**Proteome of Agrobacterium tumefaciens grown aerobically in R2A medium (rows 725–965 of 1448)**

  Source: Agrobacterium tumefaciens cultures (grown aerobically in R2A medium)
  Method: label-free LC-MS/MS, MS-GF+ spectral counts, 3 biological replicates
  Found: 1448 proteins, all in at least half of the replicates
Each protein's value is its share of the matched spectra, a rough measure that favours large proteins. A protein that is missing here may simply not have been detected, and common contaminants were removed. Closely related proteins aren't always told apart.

| rank | gene or accession | description | abundance (%) | detected in |
| --- | --- | --- | --- | --- |
| 725 | WP_020810167.1 | heme oxygenase | 0.035 | 3/3 |
| 726 | WP_020813184.1 | cytochrome c oxidase accessory protein CcoG | 0.035 | 3/3 |
| 727 | WP_003509224.1 | class D beta-lactamase | 0.035 | 3/3 |
| 728 | WP_020809853.1 | protease HtpX | 0.035 | 3/3 |
| 729 | WP_020811567.1 | flagellar biosynthesis protein FliO | 0.035 | 3/3 |
| 730 | WP_020811294.1 | phosphoribosyl-AMP cyclohydrolase | 0.035 | 3/3 |
| 731 | WP_020811589.1 | cation transporter | 0.035 | 3/3 |
| 732 | WP_003510124.1 | Crp/Fnr family transcriptional regulator | 0.035 | 3/3 |
| 733 | WP_020810314.1 | ABC transporter ATP-binding protein | 0.035 | 3/3 |
| 734 | WP_020809670.1 | peptidase P60 | 0.035 | 3/3 |
| 735 | WP_020808586.1 | branched chain amino acid ABC transporter substrate-binding protein, partial | 0.035 | 3/3 |
| 736 | WP_020811081.1 | xylose isomerase | 0.035 | 3/3 |
| 737 | WP_020812640.1 | ATP phosphoribosyltransferase catalytic subunit HisG | 0.035 | 3/3 |
| 738 | WP_003510146.1 | urease subunit gamma | 0.035 | 3/3 |
| 739 | WP_020811196.1 | mannitol 2-dehydrogenase | 0.035 | 3/3 |
| 740 | WP_020809866.1 | serine/threonine dehydratase | 0.035 | 3/3 |
| 741 | WP_003508744.1 | RNA polymerase sigma factor | 0.035 | 3/3 |
| 742 | WP_020809046.1 | Crp/Fnr family transcriptional regulator | 0.035 | 3/3 |
| 743 | WP_020809889.1 | diaminopimelate decarboxylase | 0.035 | 2/3 |
| 744 | WP_020809119.1 | peptidoglycan-binding protein LysM | 0.035 | 3/3 |
| 745 | WP_020809802.1 | rRNA (cytidine-2'-O-)-methyltransferase | 0.035 | 3/3 |
| 746 | WP_003502409.1 | ABC transporter ATP-binding protein | 0.035 | 3/3 |
| 747 | WP_003520791.1 | hypothetical protein | 0.035 | 3/3 |
| 748 | WP_031233911.1 | nucleoside hydrolase | 0.035 | 3/3 |
| 749 | WP_020809227.1 | lactoylglutathione lyase | 0.034 | 3/3 |
| 750 | WP_003520284.1 | exodeoxyribonuclease III | 0.034 | 3/3 |
| 751 | WP_020812042.1 | chemotaxis response regulator protein-glutamate methylesterase | 0.033 | 3/3 |
| 752 | WP_020811465.1 | mannose-1-phosphate guanylyltransferase/mannose-6-phosphate isomerase | 0.033 | 3/3 |
| 753 | WP_020810879.1 | ABC transporter substrate-binding protein | 0.033 | 3/3 |
| 754 | WP_035262154.1 | beta-mannosidase | 0.033 | 3/3 |
| 755 | WP_003506205.1 | hypothetical protein | 0.033 | 3/3 |
| 756 | WP_020812934.1 | ABC transporter substrate-binding protein | 0.033 | 3/3 |
| 757 | WP_031234190.1 | ArsR family transcriptional regulator | 0.033 | 3/3 |
| 758 | WP_003495942.1 | MerR family transcriptional regulator | 0.033 | 3/3 |
| 759 | WP_020810469.1 | ABC transporter | 0.033 | 3/3 |
| 760 | WP_020809437.1 | oxidoreductase | 0.033 | 3/3 |
| 761 | WP_003522871.1 | hypothetical protein | 0.033 | 3/3 |
| 762 | WP_020812680.1 | tRNA pseudouridine(55) synthase TruB | 0.033 | 3/3 |
| 763 | WP_020812292.1 | 5-(carboxyamino)imidazole ribonucleotide mutase, partial | 0.033 | 3/3 |
| 764 | WP_020813233.1 | ABC transporter ATP-binding protein | 0.033 | 3/3 |
| 765 | WP_020809507.1 | peroxiredoxin | 0.033 | 3/3 |
| 766 | WP_020809470.1 | hypothetical protein | 0.033 | 3/3 |
| 767 | WP_004430264.1 | GTP-binding protein YchF | 0.033 | 3/3 |
| 768 | WP_003508098.1 | xanthine phosphoribosyltransferase | 0.033 | 3/3 |
| 769 | WP_003505383.1 | phosphoribosyl-ATP pyrophosphatase | 0.033 | 3/3 |
| 770 | WP_003522330.1 | hypothetical protein | 0.033 | 3/3 |
| 771 | WP_020811959.1 | succinoglycan biosynthesis protein exov | 0.033 | 3/3 |
| 772 | WP_003505201.1 | acyl-CoA thioesterase II | 0.033 | 3/3 |
| 773 | WP_003503704.1 | hypothetical protein | 0.033 | 3/3 |
| 774 | WP_020811801.1 | peptidase M14 | 0.031 | 2/3 |
| 775 | WP_020813211.1 | NAD(P)H quinone oxidoreductase | 0.031 | 2/3 |
| 776 | WP_020813619.1 | cyclopropane-fatty-acyl-phospholipid synthase | 0.031 | 3/3 |
| 777 | WP_020810889.1 | glycoside hydrolase family 43 | 0.031 | 3/3 |
| 778 | WP_003509369.1 | hypothetical protein | 0.031 | 3/3 |
| 779 | WP_020810246.1 | tRNA preQ1(34) S-adenosylmethionine ribosyltransferase-isomerase QueA | 0.031 | 3/3 |
| 780 | WP_020810996.1 | hypothetical protein | 0.031 | 3/3 |
| 781 | WP_020811723.1 | ATP-binding protein | 0.031 | 3/3 |
| 782 | WP_020808608.1 | oxygen-dependent coproporphyrinogen-III oxidase | 0.031 | 3/3 |
| 783 | WP_003505040.1 | 23S rRNA (adenine(2503)-C(2))-methyltransferase RlmN | 0.031 | 3/3 |
| 784 | WP_020812394.1 | hypothetical protein | 0.031 | 3/3 |
| 785 | WP_020812684.1 | D-glycerate dehydrogenase | 0.031 | 3/3 |
| 786 | WP_020810909.1 | hypothetical protein | 0.031 | 3/3 |
| 787 | WP_020811793.1 | porin | 0.031 | 3/3 |
| 788 | WP_003520414.1 | RNA methyltransferase | 0.031 | 3/3 |
| 789 | WP_003521320.1 | AsnC family transcriptional regulator | 0.031 | 3/3 |
| 790 | WP_020809121.1 | phosphatidylserine decarboxylase, partial | 0.031 | 3/3 |
| 791 | WP_020808489.1 | ABC transporter substrate-binding protein | 0.031 | 3/3 |
| 792 | WP_020810928.1 | alcohol dehydrogenase | 0.031 | 3/3 |
| 793 | WP_020810256.1 | biotin synthase BioB | 0.031 | 3/3 |
| 794 | WP_020813274.1 | isoaspartyl peptidase/L-asparaginase | 0.031 | 3/3 |
| 795 | WP_020812958.1 | hypothetical protein, partial | 0.031 | 3/3 |
| 796 | WP_031233519.1 | adenylate cyclase | 0.031 | 3/3 |
| 797 | WP_020809903.1 | hemolysin secretion protein D, partial | 0.031 | 3/3 |
| 798 | WP_020813004.1 | sulfurtransferase | 0.031 | 3/3 |
| 799 | WP_020811281.1 | two-component sensor histidine kinase | 0.03 | 3/3 |
| 800 | WP_003507456.1 | membrane protein | 0.03 | 3/3 |
| 801 | WP_020812258.1 | 5-dehydro-4-deoxy-D-glucuronate isomerase | 0.03 | 3/3 |
| 802 | WP_020812816.1 | cytochrome c oxidase accessory protein CcoG | 0.03 | 3/3 |
| 803 | WP_020813605.1 | peptidase S49 | 0.03 | 2/3 |
| 804 | WP_020810539.1 | hypothetical protein | 0.029 | 3/3 |
| 805 | WP_020811675.1 | peptide chain release factor 1 | 0.029 | 3/3 |
| 806 | WP_003509338.1 | hypothetical protein | 0.029 | 3/3 |
| 807 | WP_049832267.1 | exopolyphosphatase | 0.029 | 3/3 |
| 808 | WP_020809425.1 |  | 0.029 | 3/3 |
| 809 | WP_020811582.1 | translocase | 0.028 | 3/3 |
| 810 | WP_031233367.1 | membrane protein | 0.028 | 3/3 |
| 811 | WP_020813061.1 | phosphogluconate dehydratase | 0.028 | 3/3 |
| 812 | WP_031234255.1 | ribosomal protein L11 methyltransferase | 0.028 | 3/3 |
| 813 | WP_020810546.1 | protein-L-isoaspartate O-methyltransferase | 0.028 | 3/3 |
| 814 | WP_020811545.1 | glutathione synthetase | 0.028 | 3/3 |
| 815 | WP_003507043.1 | glutaredoxin 3 | 0.028 | 3/3 |
| 816 | WP_020810308.1 | bifunctional N-acetylglucosamine-1-phosphate uridyltransferase/glucosamine-1-phosphate acetyltransferase | 0.028 | 3/3 |
| 817 | WP_020809790.1 | methyl-accepting chemotaxis protein | 0.028 | 3/3 |
| 818 | WP_003506371.1 | cellulose synthase catalytic subunit (UDP-forming) | 0.028 | 3/3 |
| 819 | WP_003522931.1 | hypothetical protein | 0.028 | 3/3 |
| 820 | WP_003523483.1 | GTP-binding protein | 0.028 | 3/3 |
| 821 | WP_020812868.1 | malate:quinone oxidoreductase | 0.028 | 3/3 |
| 822 | WP_020809635.1 | myo-inositol 2-dehydrogenase | 0.028 | 3/3 |
| 823 | WP_003507041.1 | amidohydrolase | 0.028 | 3/3 |
| 824 | WP_003502880.1 | hypothetical protein | 0.028 | 3/3 |
| 825 | WP_003509892.1 | SAM-dependent methyltransferase | 0.028 | 3/3 |
| 826 | WP_020812605.1 | 3-dehydroquinate dehydratase, partial | 0.028 | 3/3 |
| 827 | WP_049832339.1 | phosphate acyltransferase, partial | 0.028 | 3/3 |
| 828 | WP_003507389.1 | nicotinate phosphoribosyltransferase | 0.028 | 3/3 |
| 829 | WP_020812972.1 | ABC transporter substrate-binding protein | 0.028 | 3/3 |
| 830 | WP_003520534.1 | hypothetical protein | 0.028 | 3/3 |
| 831 | WP_020811782.1 | hypothetical protein | 0.028 | 3/3 |
| 832 | WP_020809064.1 | dihydropyrimidine dehydrogenase subunit A | 0.028 | 3/3 |
| 833 | WP_003502867.1 | amino acid ABC transporter permease | 0.028 | 3/3 |
| 834 | WP_020813292.1 | phosphate ABC transporter ATP-binding protein | 0.028 | 3/3 |
| 835 | WP_020808662.1 | electron transfer flavoprotein-ubiquinone oxidoreductase | 0.028 | 2/3 |
| 836 | WP_020808951.1 | manganese transporter | 0.028 | 3/3 |
| 837 | WP_031234524.1 | oxidoreductase | 0.028 | 3/3 |
| 838 | WP_003503976.1 | hypothetical protein | 0.028 | 3/3 |
| 839 | WP_020810959.1 | dihydrodipicolinate synthase family protein | 0.028 | 3/3 |
| 840 | WP_031233929.1 | 4-hydroxythreonine-4-phosphate dehydrogenase | 0.028 | 3/3 |
| 841 | WP_020809503.1 | sugar ABC transporter ATP-binding protein | 0.028 | 2/3 |
| 842 | WP_003524929.1 | sorbitol ABC transporter substrate-binding protein | 0.028 | 3/3 |
| 843 | WP_020812778.1 | alcohol dehydrogenase | 0.028 | 3/3 |
| 844 | WP_020812515.1 | sulfate ABC transporter ATP-binding protein | 0.028 | 2/3 |
| 845 | WP_020810562.1 | glycerophosphoryl diester phosphodiesterase | 0.028 | 2/3 |
| 846 | WP_020812901.1 | histidinol-phosphatase | 0.027 | 3/3 |
| 847 | WP_020809776.1 | ribosome maturation factor RimM | 0.026 | 3/3 |
| 848 | WP_020811366.1 | hypothetical protein | 0.026 | 3/3 |
| 849 | WP_003503166.1 | DNA methyltransferase | 0.026 | 3/3 |
| 850 | WP_020808939.1 | iron-sulfur cluster assembly scaffold protein | 0.026 | 3/3 |
| 851 | WP_003502236.1 | integration host factor subunit alpha | 0.026 | 3/3 |
| 852 | WP_003502535.1 | TIGR01620 family protein | 0.026 | 3/3 |
| 853 | WP_031234542.1 | ABC transporter substrate-binding protein | 0.026 | 3/3 |
| 854 | WP_020808897.1 | N-acetyltransferase | 0.026 | 3/3 |
| 855 | WP_020812045.1 | phosphoserine phosphatase SerB | 0.026 | 3/3 |
| 856 | WP_020809715.1 |  | 0.026 | 3/3 |
| 857 | WP_031234468.1 | amino acid dehydrogenase | 0.026 | 3/3 |
| 858 | WP_020812029.1 | hypothetical protein, partial | 0.026 | 3/3 |
| 859 | WP_020812173.1 | coproporphyrinogen III oxidase | 0.026 | 3/3 |
| 860 | WP_020809817.1 | 3-beta-hydroxy-Delta(5)-steroid dehydrogenase | 0.026 | 3/3 |
| 861 | WP_020811960.1 | glycosyl transferase family A | 0.026 | 3/3 |
| 862 | WP_020812546.1 | peptide-methionine (S)-S-oxide reductase | 0.026 | 3/3 |
| 863 | WP_003506377.1 | hypothetical protein | 0.026 | 3/3 |
| 864 | WP_020813187.1 | cytochrome c oxidase, cbb3-type subunit III | 0.026 | 3/3 |
| 865 | WP_003509890.1 | cupin | 0.026 | 3/3 |
| 866 | WP_003505261.1 | 3-isopropylmalate dehydratase small subunit | 0.026 | 3/3 |
| 867 | WP_020809688.1 | cobaltochelatase subunit CobN | 0.026 | 3/3 |
| 868 | WP_020809130.1 | pyridoxine biosynthesis protein | 0.026 | 3/3 |
| 869 | WP_031234246.1 | isovaleryl-CoA dehydrogenase | 0.026 | 3/3 |
| 870 | WP_020810502.1 | CoA-binding protein | 0.026 | 3/3 |
| 871 | WP_020810309.1 | glutamine--fructose-6-phosphate aminotransferase | 0.026 | 3/3 |
| 872 | WP_031234015.1 | hypothetical protein | 0.026 | 3/3 |
| 873 | WP_020809474.1 | cell division topological specificity factor MinE | 0.026 | 3/3 |
| 874 | WP_020813593.1 | membrane protein | 0.026 | 2/3 |
| 875 | WP_003501958.1 | MOSC domain-containing protein | 0.026 | 3/3 |
| 876 | WP_020812162.1 | sulfate adenylyltransferase subunit 2, partial | 0.026 | 3/3 |
| 877 | WP_003502110.1 | glycosyl transferase family 1 | 0.026 | 3/3 |
| 878 | WP_003520859.1 | transcriptional regulator | 0.026 | 3/3 |
| 879 | WP_020811520.1 | exodeoxyribonuclease III | 0.026 | 3/3 |
| 880 | WP_020809590.1 | aminopeptidase N | 0.026 | 3/3 |
| 881 | WP_020809431.1 | salicylate hydroxylase | 0.026 | 3/3 |
| 882 | WP_003520598.1 | urease accessory protein UreE | 0.026 | 3/3 |
| 883 | WP_020810833.1 | adenine deaminase | 0.026 | 3/3 |
| 884 | WP_031234017.1 | RNA helicase, partial | 0.026 | 3/3 |
| 885 | WP_020813648.1 | N-formylglutamate amidohydrolase | 0.026 | 3/3 |
| 886 | WP_003522586.1 | hypothetical protein | 0.026 | 3/3 |
| 887 | WP_020808522.1 | glycosyl transferase | 0.026 | 3/3 |
| 888 | WP_020808532.1 | peptide ABC transporter substrate-binding protein | 0.026 | 3/3 |
| 889 | WP_031234361.1 | asparaginase | 0.026 | 3/3 |
| 890 | WP_031233354.1 | glutathione-dependent reductase | 0.026 | 2/3 |
| 891 | WP_020811165.1 | NADH dehydrogenase | 0.026 | 3/3 |
| 892 | WP_031233873.1 | cell shape-determining protein | 0.024 | 2/3 |
| 893 | WP_003522869.1 | pyrroline-5-carboxylate reductase | 0.024 | 3/3 |
| 894 | WP_020810838.1 | outer membrane protein assembly factor | 0.024 | 3/3 |
| 895 | WP_020809122.1 | peptidoglycan-binding protein | 0.024 | 3/3 |
| 896 | WP_031233487.1 | colicin V production protein | 0.024 | 3/3 |
| 897 | WP_020809865.1 | dihydroxy-acid dehydratase | 0.024 | 3/3 |
| 898 | WP_020810781.1 | MerR family transcriptional regulator, partial | 0.024 | 3/3 |
| 899 | WP_020810927.1 | lipoate-protein ligase B, partial | 0.024 | 3/3 |
| 900 | WP_003506886.1 | Rrf2 family transcriptional regulator | 0.024 | 3/3 |
| 901 | WP_004430192.1 | hypothetical protein | 0.024 | 3/3 |
| 902 | WP_020810129.1 | N-methylproline demethylase | 0.024 | 3/3 |
| 903 | WP_020812454.1 | nucleoside hydrolase | 0.024 | 3/3 |
| 904 | WP_020810205.1 | pilus assembly protein CpaC | 0.024 | 3/3 |
| 905 | WP_020809737.1 | heme utilization protein HuvX | 0.024 | 3/3 |
| 906 | WP_020808449.1 | lysozyme | 0.024 | 3/3 |
| 907 | WP_020809116.1 | prolyl aminopeptidase | 0.024 | 3/3 |
| 908 | WP_031234377.1 | ATP-binding protein, partial | 0.024 | 3/3 |
| 909 | WP_020812030.1 | phosphate ABC transporter ATP-binding protein, partial | 0.024 | 3/3 |
| 910 | WP_031234257.1 | amidohydrolase | 0.024 | 3/3 |
| 911 | WP_020811472.1 | oxidoreductase | 0.024 | 3/3 |
| 912 | WP_004430448.1 | aspartyl-tRNA amidotransferase subunit B | 0.024 | 3/3 |
| 913 | WP_020808696.1 | ATP-dependent protease | 0.024 | 3/3 |
| 914 | WP_003506212.1 | metallophosphoesterase | 0.024 | 3/3 |
| 915 | WP_003507461.1 | 2-hydroxymuconic semialdehyde hydrolase | 0.024 | 3/3 |
| 916 | WP_020810526.1 | sugar ABC transporter substrate-binding protein | 0.024 | 3/3 |
| 917 | WP_020813235.1 | ABC transporter substrate-binding protein | 0.024 | 2/3 |
| 918 | WP_020812940.1 | glutamine synthetase | 0.024 | 3/3 |
| 919 | WP_020811163.1 | AraC family transcriptional regulator | 0.024 | 3/3 |
| 920 | WP_020812413.1 | exodeoxyribonuclease VII large subunit | 0.024 | 3/3 |
| 921 | WP_003503708.1 | heat-shock protein Hsp20 | 0.024 | 3/3 |
| 922 | WP_020813225.1 | ABC transporter ATP-binding protein | 0.024 | 3/3 |
| 923 | WP_020810374.1 | monothiol glutaredoxin, Grx4 family, partial | 0.024 | 3/3 |
| 924 | WP_020809693.1 | L-fuconate dehydratase | 0.024 | 3/3 |
| 925 | WP_003504541.1 | hypothetical protein | 0.024 | 3/3 |
| 926 | WP_035264129.1 | folylpolyglutamate synthase | 0.024 | 3/3 |
| 927 | WP_020809761.1 | phenazine biosynthesis protein PhzF | 0.024 | 3/3 |
| 928 | WP_020813289.1 | methyl-accepting chemotaxis protein | 0.024 | 3/3 |
| 929 | WP_003507576.1 | NADH dehydrogenase | 0.022 | 2/3 |
| 930 | WP_003503731.1 | tRNA (guanosine(46)-N7)-methyltransferase TrmB | 0.022 | 2/3 |
| 931 | WP_020811132.1 | Ala-tRNA(Pro) hydrolase | 0.022 | 2/3 |
| 932 | WP_020810839.1 | DUF490 domain-containing protein | 0.022 | 2/3 |
| 933 | WP_020011224.1 | ABC transporter permease | 0.022 | 2/3 |
| 934 | WP_020811656.1 | oxidoreductase | 0.022 | 3/3 |
| 935 | WP_020813454.1 | acyl-CoA dehydrogenase | 0.022 | 3/3 |
| 936 | WP_020812939.1 | gamma-glutamylputrescine oxidoreductase | 0.022 | 3/3 |
| 937 | WP_020809099.1 | mannitol dehydrogenase | 0.022 | 3/3 |
| 938 | WP_020808663.1 | hypothetical protein | 0.022 | 3/3 |
| 939 | WP_020810936.1 | xanthine dehydrogenase molybdopterin binding subunit | 0.022 | 3/3 |
| 940 | WP_003506216.1 | general stress protein | 0.022 | 3/3 |
| 941 | WP_020812592.1 | ABC transporter substrate-binding protein | 0.022 | 3/3 |
| 942 | WP_020813265.1 | ribonuclease activity regulator RraA | 0.022 | 3/3 |
| 943 | WP_020809869.1 | amidohydrolase | 0.022 | 3/3 |
| 944 | WP_003522341.1 | SCO family protein | 0.022 | 3/3 |
| 945 | WP_020809272.1 | 2-dehydro-3-deoxygalactonokinase | 0.022 | 3/3 |
| 946 | WP_020811599.1 | photosystem reaction center subunit H | 0.022 | 3/3 |
| 947 | WP_020809624.1 | hypothetical protein | 0.022 | 3/3 |
| 948 | WP_003519544.1 | capsule expression protein | 0.022 | 3/3 |
| 949 | WP_004430149.1 | NADPH-dependent 7-cyano-7-deazaguanine reductase QueF | 0.022 | 3/3 |
| 950 | WP_020812917.1 | cob(I)yrinic acid a,c-diamide adenosyltransferase | 0.022 | 3/3 |
| 951 | WP_020810497.1 | cytochrome P450 | 0.022 | 3/3 |
| 952 | WP_020810519.1 | bifunctional hydroxymethylpyrimidine kinase/phosphomethylpyrimidine kinase | 0.022 | 3/3 |
| 953 | WP_031233953.1 | NAD(P)H:quinone oxidoreductase | 0.022 | 3/3 |
| 954 | WP_020810545.1 | hypothetical protein | 0.022 | 3/3 |
| 955 | WP_003493692.1 | DNA-binding response regulator | 0.022 | 3/3 |
| 956 | WP_020812049.1 | diacylglycerol kinase | 0.022 | 3/3 |
| 957 | WP_003506836.1 | tartrate dehydrogenase | 0.022 | 3/3 |
| 958 | WP_031233797.1 | dehydrogenase | 0.022 | 3/3 |
| 959 | WP_003496409.1 | response regulator | 0.022 | 3/3 |
| 960 | WP_020808945.1 | flavin reductase | 0.022 | 3/3 |
| 961 | WP_020813435.1 | hypothetical protein | 0.022 | 3/3 |
| 962 | WP_020813583.1 | amino acid ABC transporter permease | 0.022 | 3/3 |
| 963 | WP_020811424.1 | flagellar motor switch protein FliN, partial | 0.022 | 3/3 |
| 964 | WP_020811616.1 | ABC transporter substrate-binding protein | 0.022 | 3/3 |
| 965 | WP_031233380.1 | phosphoenolpyruvate carboxykinase (ATP) | 0.022 | 3/3 |